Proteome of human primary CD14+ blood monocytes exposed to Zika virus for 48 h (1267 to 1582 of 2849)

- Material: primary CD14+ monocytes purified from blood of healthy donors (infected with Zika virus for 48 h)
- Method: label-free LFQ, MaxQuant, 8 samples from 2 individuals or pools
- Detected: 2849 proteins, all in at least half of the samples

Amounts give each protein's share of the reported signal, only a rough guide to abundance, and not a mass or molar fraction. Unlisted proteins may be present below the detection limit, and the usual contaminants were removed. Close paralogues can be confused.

rank	gene	amount (ppm)	found_in
1267	HTATIP2	72	8/8
1268	ACSS1	71	8/8
1269	AHSA1	71	8/8
1270	NSUN2	71	8/8
1271	ABHD16A	71	8/8
1272	PUF60	71	8/8
1273	PIP4K2A	71	8/8
1274	MOSPD2	70	8/8
1275	PITPNB	70	8/8
1276	RPL32	70	8/8
1277	RAB5A	70	8/8
1278	UAP1L1	70	8/8
1279	GK/GK3	69	8/8
1280	GBE1	69	8/8
1281	ARL6IP1	69	8/8
1282	RPL19	69	8/8
1283	ECHDC1	69	8/8
1284	SRP14	69	8/8
1285	STX7	69	8/8
1286	HSPH1	69	8/8
1287	XRN2	68	8/8
1288	EMD	68	8/8
1289	DYNC1LI1	68	8/8
1290	ACADS	68	8/8
1291	DCTN1	68	8/8
1292	DARS2	68	8/8
1293	FKBP15	67	8/8
1294	LPCAT3	67	8/8
1295	RSL1D1	67	8/8
1296	SOAT1	67	8/8
1297	CSNK2A2	67	8/8
1298	AGFG1	67	8/8
1299	NUBP2	67	8/8
1300	PDS5A	67	8/8
1301	CBX3	67	8/8
1302	RDH11	67	8/8
1303	CSNK2B	66	8/8
1304	SNU13	66	8/8
1305	PRPS1/PRPS1L1	66	8/8
1306	ABCE1	66	8/8
1307	TMX3	65	8/8
1308	NEK9	65	8/8
1309	ATAD3A/ATAD3C	65	8/8
1310	PURA	65	8/8
1311	EEF1E1	65	8/8
1312	PITRM1	65	8/8
1313	GSDMD	65	8/8
1314	CSRP1	65	8/8
1315	PTDSS1	65	8/8
1316	PI4K2A	65	8/8
1317	ATP6AP1	65	8/8
1318	VPS33A	65	8/8
1319	VRK1	65	8/8
1320	ACAP2	65	8/8
1321	DUSP3	65	8/8
1322	ABCF1	65	8/8
1323	SRI	65	8/8
1324	LYPLA2	64	8/8
1325	RAP1GDS1	64	8/8
1326	GFPT1	64	8/8
1327	OPA1	64	8/8
1328	LPXN	64	8/8
1329	LAMTOR3	64	8/8
1330	EIF4G2	64	8/8
1331	SCFD1	64	8/8
1332	ACSL3	64	8/8
1333	BID	63	8/8
1334	FPR1	63	8/8
1335	HSDL2	63	8/8
1336	BLMH	63	8/8
1337	PI4KA	63	8/8
1338	RUFY1	63	8/8
1339	CYP2S1	63	8/8
1340	PPP2R2A	62	8/8
1341	PRMT5	62	8/8
1342	LETM1	62	8/8
1343	STK4	62	8/8
1344	NT5C2	62	8/8
1345	PIK3AP1	62	8/8
1346	TXNL1	62	8/8
1347	PIK3R1	62	8/8
1348	SGPL1	62	8/8
1349	ATP5F1D	61	8/8
1350	UBE2I	61	8/8
1351	DCTN3	61	8/8
1352	PPP1CB	61	8/8
1353	ARL1	61	8/8
1354	ZNF207	61	8/8
1355	SNRPB2	61	8/8
1356	SRM	61	8/8
1357	PNPLA6	61	8/8
1358	PRPF31	60	8/8
1359	FCER1G	60	8/8
1360	SNX1	60	8/8
1361	MPDU1	60	8/8
1362	MAT2B	60	8/8
1363	RPS6KA1	60	8/8
1364	CTSA	60	8/8
1365	AIMP2	60	8/8
1366	EIF1AX/EIF1AY	60	8/8
1367	CREG1	60	8/8
1368	RAB35	59	8/8
1369	ACP5	59	8/8
1370	ATP6V0C	59	8/8
1371	LIMS1	59	8/8
1372	ITGA5	59	8/8
1373	TRAM1	59	8/8
1374	ACSS2	59	8/8
1375	GSS	59	8/8
1376	BCAT2	59	8/8
1377	RSU1	59	8/8
1378	VPS11	59	8/8
1379	XAB2	59	8/8
1380	NIBAN1	59	8/8
1381	VPS39	58	8/8
1382	PTPN12	58	8/8
1383	SASH3	58	8/8
1384	ATP6V0A1	58	8/8
1385	SYNE3	58	8/8
1386	MAT2A	58	8/8
1387	DNAJC5	58	8/8
1388	HNRNPDL	58	8/8
1389	CRLF3	58	8/8
1390	CNOT1	58	8/8
1391	LRPAP1	58	8/8
1392	CNP	58	8/8
1393	AARS1	58	8/8
1394	TXNDC17	58	8/8
1395	QKI	58	8/8
1396	IRAK3	58	8/8
1397	GLRX3	58	8/8
1398	PIK3R4	57	8/8
1399	ICAM1	57	8/8
1400	TNFAIP8	57	8/8
1401	SWAP70	57	8/8
1402	MAP1S	57	8/8
1403	SARNP	57	8/8
1404	MPST	57	8/8
1405	BIN2	57	8/8
1406	RER1	57	8/8
1407	FPR2	57	8/8
1408	BNIP2	57	8/8
1409	USP15	57	8/8
1410	RALA	57	8/8
1411	APPL1	57	8/8
1412	UBE2K	57	8/8
1413	PITPNA	56	8/8
1414	RRAGA/RRAGB	56	8/8
1415	NINJ1	56	8/8
1416	EXOC4	56	8/8
1417	ADAM10	56	8/8
1418	PSMD10	56	8/8
1419	LPCAT1	56	8/8
1420	FKBP1A	56	8/8
1421	TAPBPL	56	8/8
1422	OAS3	56	8/8
1423	UBA7	55	8/8
1424	CZIB	55	8/8
1425	NOMO1/NOMO3/NOMO2	55	8/8
1426	NEK7	55	8/8
1427	LNPEP	55	8/8
1428	BASP1	55	8/8
1429	RENBP	55	8/8
1430	MYO1E	55	8/8
1431	HBB/HBD	55	8/8
1432	PCYOX1L	55	8/8
1433	SEH1L	55	8/8
1434	EIF2B1	55	8/8
1435	TMED5	54	8/8
1436	AK3	54	8/8
1437	HAT1	54	8/8
1438	MESD	54	8/8
1439	G3BP1	54	8/8
1440	SLC25A12	54	8/8
1441	MT-ND4	53	8/8
1442	WDR82	53	8/8
1443	DGKA	53	8/8
1444	RPP30	53	8/8
1445	CDIPT	53	8/8
1446	CCDC47	52	8/8
1447	ETFDH	52	8/8
1448	IPO7	52	8/8
1449	MYO18A	52	8/8
1450	ECPAS	52	8/8
1451	GBP2	52	8/8
1452	UBE2V1	52	8/8
1453	PLIN2	52	8/8
1454	CDC73	52	8/8
1455	TBCB	52	8/8
1456	ATP5ME	52	8/8
1457	ACP1	52	8/8
1458	USP39	52	8/8
1459	ITPRIP	51	8/8
1460	DYNLL1/DYNLL2	51	8/8
1461	COPS5	51	8/8
1462	ANKFY1	51	8/8
1463	PSTPIP1	51	8/8
1464	SF1	51	8/8
1465	AP3S1	51	8/8
1466	SRSF9	51	8/8
1467	GLRX	51	8/8
1468	SARS2	51	8/8
1469	RNASE2	51	8/8
1470	NUP107	51	8/8
1471	WDFY1	50	8/8
1472	AP1G2	50	8/8
1473	H6PD	50	8/8
1474	ISOC2	50	8/8
1475	EIF3K	50	8/8
1476	CISD2	50	8/8
1477	IKBKB	50	8/8
1478	SLC25A13	50	8/8
1479	PKN1	50	8/8
1480	VPS4A	50	8/8
1481	OGFR	50	8/8
1482	PLPBP	50	8/8
1483	MMS19	50	8/8
1484	DTYMK	50	8/8
1485	CCDC22	50	8/8
1486	SLC30A7	50	8/8
1487	DDX18	50	8/8
1488	EWSR1	49	8/8
1489	CRYBG1	49	8/8
1490	MGST2	49	8/8
1491	OSTC	49	8/8
1492	ECI1	49	8/8
1493	PRPF4	49	8/8
1494	TUBB6	49	8/8
1495	RCC1	49	8/8
1496	ILKAP	49	8/8
1497	PCYOX1	49	8/8
1498	GMPPA	48	8/8
1499	PPCS	48	8/8
1500	NRBP1	48	8/8
1501	CTPS1	48	8/8
1502	UBE2M	48	8/8
1503	CLN6	48	8/8
1504	NDUFA12	48	8/8
1505	MTDH	48	8/8
1506	ADD1	48	8/8
1507	TRIP12	48	8/8
1508	PRKAR2A	48	8/8
1509	CD33	48	8/8
1510	SIGLEC9	48	8/8
1511	NDUFB5	48	8/8
1512	RBBP7	47	8/8
1513	SEC23IP	47	8/8
1514	ARFIP1	47	8/8
1515	STXBP3	47	8/8
1516	RAVER1	47	8/8
1517	DNPEP	47	8/8
1518	SYPL1	47	8/8
1519	IFIT3	47	8/8
1520	ACOX3	47	8/8
1521	CCDC93	47	8/8
1522	FCAR	46	8/8
1523	VPS26C	46	8/8
1524	NUP98	46	8/8
1525	NDUFS8	46	8/8
1526	PTGES2	46	8/8
1527	UCHL5	46	8/8
1528	REL	46	8/8
1529	SRSF10	46	8/8
1530	NDUFV2	46	8/8
1531	RHEB	46	8/8
1532	TPR	46	8/8
1533	NAA15	46	8/8
1534	MARCKS	46	8/8
1535	ACOX1	46	8/8
1536	TXNIP	45	8/8
1537	HMGCL	45	8/8
1538	ACSF3	45	8/8
1539	ACO1	45	8/8
1540	HLA-DPB1	45	8/8
1541	SRRT	45	8/8
1542	SUPT5H	45	8/8
1543	PLSCR1	45	8/8
1544	PPP6R1	45	8/8
1545	NDUFC2/NDUFC2-KCTD14	45	8/8
1546	SKIC8	45	8/8
1547	SPTLC1	45	8/8
1548	PRKAG1	45	8/8
1549	DNAJB1	45	8/8
1550	GFUS	44	8/8
1551	CDS2	44	8/8
1552	TM9SF2	44	8/8
1553	PPT1	44	8/8
1554	SUMF2	44	8/8
1555	NRAP	44	8/8
1556	MRE11	44	8/8
1557	TAF15	44	8/8
1558	ANKRD13A	44	8/8
1559	TIMM44	44	8/8
1560	TPMT	43	8/8
1561	CERS2	43	8/8
1562	AP3D1	43	8/8
1563	LAMP2	43	8/8
1564	C5AR1	43	8/8
1565	XPOT	43	8/8
1566	UBE2D1/UBE2D4	43	8/8
1567	CASP8	43	8/8
1568	HPCAL1/HPCA	43	8/8
1569	AGO1/AGO3/AGO4	43	8/8
1570	SNRPA	42	8/8
1571	CUL5	42	8/8
1572	RPL36AL/RPL36A	42	8/8
1573	CRYL1	42	8/8
1574	GALE	42	8/8
1575	DPAGT1	42	8/8
1576	TMEM11	42	8/8
1577	NDUFB9	42	8/8
1578	KIF13B	42	8/8
1579	MAPKAPK3	42	8/8
1580	COQ6	42	7/8
1581	RNASE6	42	8/8
1582	COPS3	42	8/8